Os08g0292600, Os08g0292600 protein, Oryza sativa

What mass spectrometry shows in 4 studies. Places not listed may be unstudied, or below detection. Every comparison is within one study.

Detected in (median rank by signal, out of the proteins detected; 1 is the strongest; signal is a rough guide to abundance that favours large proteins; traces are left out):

  leaf [#1500 of 8200 (2 studies, 900 to 2100)]
  seedling [#1800 of 4200 (1 study)]
  shoot (Oryza sativa with Rhizoctonia solani) [#3000 of 4300 (1 study)]
  shoot [#3000 of 4300 (1 study)]